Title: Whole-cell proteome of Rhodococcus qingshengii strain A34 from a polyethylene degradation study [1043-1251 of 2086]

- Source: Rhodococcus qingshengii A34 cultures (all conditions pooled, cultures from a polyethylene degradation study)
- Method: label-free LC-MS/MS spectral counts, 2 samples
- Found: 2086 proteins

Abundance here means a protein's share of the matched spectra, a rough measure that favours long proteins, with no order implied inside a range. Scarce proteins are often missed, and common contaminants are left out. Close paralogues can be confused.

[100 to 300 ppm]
Guanyl-specific ribonuclease (EC 3.1.27.3) (1661425.20.peg.1004); oxidoreductase of aldo/keto reductase family, subgroup 1 (1661425.20.peg.1072); Coenzyme F420-0:L-glutamate ligase (EC 6.3.2.31) @ F420-1:L-glutamate ligase (EC 6.3.2.34) / Nitroreductase family protein Rcas_3978 (1661425.20.peg.1132); Sporulation regulatory protein WhiB (1661425.20.peg.1134); Ribosome hibernation promoting factor Hpf (1661425.20.peg.1152); FIG00820146: hypothetical protein (1661425.20.peg.1157); Fructose-1,6-bisphosphatase, Mycobacterial type SUP1 (EC 3.1.3.11) (1661425.20.peg.1174); FIG129854: hypothetical protein (1661425.20.peg.1212); tmRNA-binding protein SmpB (1661425.20.peg.1236); Transcriptional regulator SCO1200, Xre-family with cupin domain (1661425.20.peg.1240); Phosphoglucomutase (EC 5.4.2.2) (1661425.20.peg.1254); hypothetical protein (1661425.20.peg.1325); Galactoside O-acetyltransferase (EC 2.3.1.18) (1661425.20.peg.1366); Cysteine desulfurase (EC 2.8.1.7) (1661425.20.peg.1375); Aspartyl-tRNA(Asn) amidotransferase subunit C (EC 6.3.5.6) @ Glutamyl-tRNA(Gln) amidotransferase subunit C (EC 6.3.5.7) (1661425.20.peg.1381); Alkyldihydroxyacetonephosphate synthase (EC 2.5.1.26) (1661425.20.peg.14); Carbonic anhydrase, gamma class (EC 4.2.1.1) (1661425.20.peg.1418); ATP-dependent DNA helicase RecG (EC 3.6.4.12) (1661425.20.peg.1423); Phosphopantetheine adenylyltransferase (EC 2.7.7.3) (1661425.20.peg.1426); possible hydrolase (1661425.20.peg.143); Signal recognition particle receptor FtsY (1661425.20.peg.1436); FtsI-like protein (1661425.20.peg.1488); probable F420-dependent enzyme (1661425.20.peg.1528); Cobyrinic acid a,c-diamide synthetase (EC 6.3.5.11) (1661425.20.peg.1537); O-methyltransferase (1661425.20.peg.1545); hypothetical protein (1661425.20.peg.1556); Mn-dependent transcriptional regulator MntR (1661425.20.peg.1571).
FMN adenylyltransferase (EC 2.7.7.2) / Riboflavin kinase (EC 2.7.1.26) (1661425.20.peg.1572); hypothetical protein (1661425.20.peg.161); 4-hydroxy-tetrahydrodipicolinate reductase (EC 1.17.1.8) (1661425.20.peg.1615); Isochorismate synthase (EC 5.4.4.2) @ Menaquinone-specific isochorismate synthase (EC 5.4.4.2) (1661425.20.peg.1621); Cold shock protein of CSP family (1661425.20.peg.1636); Endonuclease III (EC 4.2.99.18) (1661425.20.peg.1666); Aminodeoxychorismate lyase (EC 4.1.3.38) (1661425.20.peg.168); hypothetical protein (1661425.20.peg.1690); Transcriptional regulator, Fur family (1661425.20.peg.1704); proposed amino acid ligase found clustered with an amidotransferase (1661425.20.peg.1740); Nucleoid-associated protein YaaK (1661425.20.peg.1758); hypothetical protein (1661425.20.peg.1849); hypothetical protein (1661425.20.peg.1892); dTDP-4-dehydrorhamnose 3,5-epimerase (EC 5.1.3.13) (1661425.20.peg.1933); Transcriptional regulator, AcrR family (1661425.20.peg.1944); Integral membrane indolylacetylinositol arabinosyltransferase (EC 2.4.2.-) (1661425.20.peg.1950); Integral membrane indolylacetylinositol arabinosyltransferase (EC 2.4.2.-) (1661425.20.peg.1951); hypothetical protein (1661425.20.peg.1975); Peptide-methionine (S)-S-oxide reductase MsrA (EC 1.8.4.11) (1661425.20.peg.2013); Ribonuclease P protein component (EC 3.1.26.5) (1661425.20.peg.2175); Inner membrane protein translocase and chaperone YidC, short form OxaI-like (1661425.20.peg.2177); UPF0301 protein YqgE (1661425.20.peg.2204); Encapsulating protein for a DyP-type peroxidase or ferritin-like protein oligomers (1661425.20.peg.2219); Branched-chain amino acid dehydrogenase [deaminating] (EC 1.4.1.9)(EC 1.4.1.23) (1661425.20.peg.2227); Transcriptional regulator, LysR family (1661425.20.peg.2322); Uncharacterized protein Sros_7085 (1661425.20.peg.2342); POSSIBLE SECRETED ALANINE RICH PROTEIN (1661425.20.peg.2350).
Protoporphyrinogen IX oxidase, aerobic, HemY (EC 1.3.3.4) (1661425.20.peg.2379); Holliday junction ATP-dependent DNA helicase RuvA (EC 3.6.4.12) (1661425.20.peg.2419); Guanosine-3',5'-bis(diphosphate) 3'-pyrophosphohydrolase (EC 3.1.7.2) / GTP pyrophosphokinase (EC 2.7.6.5), (p)ppGpp synthetase II (1661425.20.peg.2427); MBL-fold metallo-hydrolase superfamily (1661425.20.peg.2430); Putative oxidoreductase YncB (1661425.20.peg.244); RidA/YER057c/UK114 superfamily, group 6 (1661425.20.peg.2455); Protein PhnA (1661425.20.peg.2469); hypothetical protein (1661425.20.peg.2488); Aminopeptidase YpdF (MP-, MA-, MS-, AP-, NP- specific) (1661425.20.peg.2494); Acyl--CoA ligase (1661425.20.peg.25); FIG024784: Integral membrane protein related to pyrimidine synthesis (1661425.20.peg.2500); Ribulose-phosphate 3-epimerase (EC 5.1.3.1) (1661425.20.peg.2518); Putative iron-sulfur cluster assembly scaffold protein for SUF system, SufE2 (1661425.20.peg.2559); Ku domain protein (1661425.20.peg.2562); NLP/P60 family protein (1661425.20.peg.2571); Coproporphyrin ferrochelatase (EC 4.99.1.9) (1661425.20.peg.2577); Precorrin-3B synthase (1661425.20.peg.2654); Precorrin-2 C(20)-methyltransferase (EC 2.1.1.130) / Precorrin-3B C(17)-methyltransferase (EC 2.1.1.131) (1661425.20.peg.2656); hypothetical protein (1661425.20.peg.2676); Glycine dehydrogenase [decarboxylating] (glycine cleavage system P protein) (EC 1.4.4.2) (1661425.20.peg.2731); Glycine cleavage system H protein (1661425.20.peg.2736); Fumarylacetoacetate hydrolase family protein (1661425.20.peg.2832); Copper metallochaperone, bacterial analog of Cox17 protein (1661425.20.peg.2846); hypothetical protein (1661425.20.peg.2853); Transcriptional regulator, MerR family (1661425.20.peg.2863); Glyoxalase/bleomycin resistance protein/dioxygenase (1661425.20.peg.2872); Putative oxidoreductase (1661425.20.peg.2888).
Transmembrane heme transport protein MmpL3 (1661425.20.peg.2929); hypothetical protein (1661425.20.peg.2948); Siderophore biosynthesis non-ribosomal peptide synthetase modules (1661425.20.peg.3027); lipase/acylhydrolase family protein (1661425.20.peg.3057); hypothetical protein (1661425.20.peg.3059); hypothetical protein (1661425.20.peg.3062); Oligopeptide/dipeptide ABC transporter, permease protein / Oligopeptide/dipeptide ABC transporter, ATP-binding protein (1661425.20.peg.3067); Alanine dehydrogenase (EC 1.4.1.1) (1661425.20.peg.3139); Transcriptional regulator KstR, TetR family (1661425.20.peg.3228); Trehalose-6-phosphate phosphatase (EC 3.1.3.12) (1661425.20.peg.3229); hypothetical protein (1661425.20.peg.3305); Ligand-binding SRPBCC domain protein family (1661425.20.peg.3349); UbiC transcription regulator-associated (1661425.20.peg.3435); FIG00999790: hypothetical protein (1661425.20.peg.344); Acyl-CoA dehydrogenase (1661425.20.peg.3490); Uncharacterized deacetylase (1661425.20.peg.3547); ATP-dependent Clp protease, ATP-binding subunit ClpC (1661425.20.peg.3565); Transcriptional regulator, MarR family (1661425.20.peg.3649); 3-ketoacyl-CoA thiolase (EC 2.3.1.16) @ Acetyl-CoA acetyltransferase (EC 2.3.1.9) (1661425.20.peg.3755); Oxidoreductase, short-chain dehydrogenase/reductase family (1661425.20.peg.3759); hypothetical protein (1661425.20.peg.3768); Transcriptional regulator, MarR family (1661425.20.peg.3794); hypothetical protein (1661425.20.peg.3797); 1,2-phenylacetyl-CoA epoxidase, subunit E (EC 1.14.13.149) (1661425.20.peg.3820); 1,2-phenylacetyl-CoA epoxidase, subunit A (EC 1.14.13.149) (1661425.20.peg.3824); L-asparaginase (EC 3.5.1.1) (1661425.20.peg.3933); hypothetical protein (1661425.20.peg.3947).
hypothetical protein (1661425.20.peg.4016); Succinyl-CoA:3-ketoacid-coenzyme A transferase subunit A (EC 2.8.3.5) (1661425.20.peg.4130); Glucosamine-6-phosphate deaminase (EC 3.5.99.6) (1661425.20.peg.4140); probable regulatory protein (1661425.20.peg.4222); 1661425.20.peg.4265; HspR, transcriptional repressor of DnaK operon (1661425.20.peg.4306); Putative oxidoreductase (1661425.20.peg.4348); probable RNA methyltransferase (1661425.20.peg.4362); hypothetical protein (1661425.20.peg.4385); ATP-dependent DNA ligase (EC 6.5.1.1) LigC (1661425.20.peg.44); Integral membrane indolylacetylinositol arabinosyltransferase (EC 2.4.2.-) (1661425.20.peg.4518); Phosphoribosyl-AMP cyclohydrolase (EC 3.5.4.19) (1661425.20.peg.4533); putative phosphinothricin N-acetyltransferase (1661425.20.peg.4606); RNA methyltransferase, TrmH family (1661425.20.peg.4688); FIG000875: Thioredoxin domain-containing protein EC-YbbN (1661425.20.peg.4714); Nicotinamidase (EC 3.5.1.19) (1661425.20.peg.4720); Ribonuclease PH (EC 2.7.7.56) (1661425.20.peg.4727); Nucleoside 5-triphosphatase RdgB (dHAPTP, dITP, XTP-specific) (EC 3.6.1.66) (1661425.20.peg.4728); hypothetical protein (1661425.20.peg.4739); Epoxide hydrolase (EC 3.3.2.9) (1661425.20.peg.4753); Transcriptional regulator, MarR family (1661425.20.peg.4784); hypothetical protein (1661425.20.peg.4806); ATP-dependent Clp protease ATP-binding subunit ClpX (1661425.20.peg.4826); Acetyltransferase, GNAT family (1661425.20.peg.4836); Glyoxalase/bleomycin resistance protein/dioxygenase (1661425.20.peg.4849); D-3-phosphoglycerate dehydrogenase (EC 1.1.1.95) (1661425.20.peg.4850); Protein containing domains DUF404, DUF407 (1661425.20.peg.4872).
FIG00819990: Possible membrane protein (1661425.20.peg.4910); Transcriptional regulator, GntR family (1661425.20.peg.4917); ATP-dependent Clp protease, ATP-binding subunit ClpC (1661425.20.peg.4992); probable siderophore interacting protein (1661425.20.peg.5013); hypothetical protein (1661425.20.peg.5042); Phosphohistidine phosphatase SixA (1661425.20.peg.5048); SSU ribosomal protein S12p (S23e) (1661425.20.peg.5072); L,D-transpeptidase (1661425.20.peg.51); hypothetical protein (1661425.20.peg.5107); Sporulation regulatory protein WhiD (1661425.20.peg.515); hypothetical protein (1661425.20.peg.5189); hypothetical protein (1661425.20.peg.5245); Two-component transcriptional response regulator, LuxR family (1661425.20.peg.525); acetyltransferase, GNAT family (1661425.20.peg.5401); ABC transporter, substrate-binding protein (cluster 3, basic aa/glutamine/opines) / ABC transporter, permease protein (cluster 3, basic aa/glutamine/opines) (1661425.20.peg.5500); Transcriptional regulator, AcrR family (1661425.20.peg.5523); Luciferase-like monooxygenase YhbW (1661425.20.peg.5529); hypothetical protein (1661425.20.peg.5568); UDP-N-acetylenolpyruvoylglucosamine reductase (EC 1.3.1.98) (1661425.20.peg.5582); Exopolyphosphatase (EC 3.6.1.11) (1661425.20.peg.5606); Pyrroline-5-carboxylate reductase (EC 1.5.1.2) (1661425.20.peg.5615); Redox-sensing transcriptional repressor Rex (1661425.20.peg.5622); putative quinone binding protein (1661425.20.peg.5682); Transcriptional regulator, GntR family (1661425.20.peg.5688); Exported protease (1661425.20.peg.5696); 3-methyl-2-oxobutanoate hydroxymethyltransferase (EC 2.1.2.11) (1661425.20.peg.5697); hypothetical protein (1661425.20.peg.5701).
hypothetical protein (1661425.20.peg.5786); L,D-transpeptidase (1661425.20.peg.5787); 16S rRNA (uracil(1498)-N(3))-methyltransferase (EC 2.1.1.193) (1661425.20.peg.5788); hypothetical protein (1661425.20.peg.5791); Sulfate adenylyltransferase subunit 1 (EC 2.7.7.4) (1661425.20.peg.5799); Polyketide synthase modules and related proteins (1661425.20.peg.5820); Thioredoxin reductase (EC 1.8.1.9) (1661425.20.peg.5856); hypothetical protein (1661425.20.peg.5876); hypothetical protein (1661425.20.peg.5878); hypothetical protein (1661425.20.peg.5879); Tellurite resistance TerB (1661425.20.peg.5884); Acyl-CoA dehydrogenase MSMEG_6511, long-chain specific (EC 1.3.8.8) (1661425.20.peg.5929); FIG00031715: Predicted metal-dependent phosphoesterases (PHP family) (1661425.20.peg.5980); Predicted glycogen synthase, ADP-glucose transglucosylase (EC 2.4.1.21), Actinobacterial type (1661425.20.peg.6006); UDP-N-acetylmuramoyl-L-alanine--D-glutamate ligase (EC 6.3.2.9) (1661425.20.peg.6087); Transcriptional regulator, MarR family (1661425.20.peg.6152); hypothetical protein (1661425.20.peg.6187); hypothetical protein (1661425.20.peg.6189); Uncharacterized protein KRH_09310 (1661425.20.peg.625); Universal stress protein family (1661425.20.peg.6299); hypothetical protein (1661425.20.peg.6322); hypothetical protein (1661425.20.peg.6324); Glutamine ABC transporter, substrate-binding protein GlnH / Glutamine ABC transporter, permease protein GlnP (1661425.20.peg.635); hypothetical protein (1661425.20.peg.6355); hypothetical protein (1661425.20.peg.6397); hypothetical protein (1661425.20.peg.6398); Homoserine kinase (EC 2.7.1.39) (1661425.20.peg.6453).
Peptide chain release factor N(5)-glutamine methyltransferase (EC 2.1.1.297) (1661425.20.peg.6457); Serine hydroxymethyltransferase (EC 2.1.2.1) (1661425.20.peg.6459); ATP synthase F0 sector subunit c (EC 3.6.3.14) (1661425.20.peg.6463); hypothetical protein (1661425.20.peg.6526); SRPBCC ligand-binding domain protein MSMEG_5690 (1661425.20.peg.6585); hypothetical protein (1661425.20.peg.6814); hypothetical protein (1661425.20.peg.6823); Putative helicase (1661425.20.peg.6825); Transcriptional regulator, AcrR family (1661425.20.peg.692); putative regulator (1661425.20.peg.6978); glycosyl transferase, group 1, putative (1661425.20.peg.7097); Mobile element protein (1661425.20.peg.7307); Mobile element protein (1661425.20.peg.7319); Pantothenate kinase (EC 2.7.1.33) (1661425.20.peg.753); Uncharacterized homolog of gamma-carboxymuconolactone decarboxylase subunit (1661425.20.peg.759); Siderophore biosynthesis non-ribosomal peptide synthetase modules (1661425.20.peg.836); RNA polymerase sigma-70 factor (1661425.20.peg.917); RNA polymerase sigma-70 factor (1661425.20.peg.922); Putative serine/threonine protein kinase (1661425.20.peg.944); Nitroreductase (1661425.20.peg.98).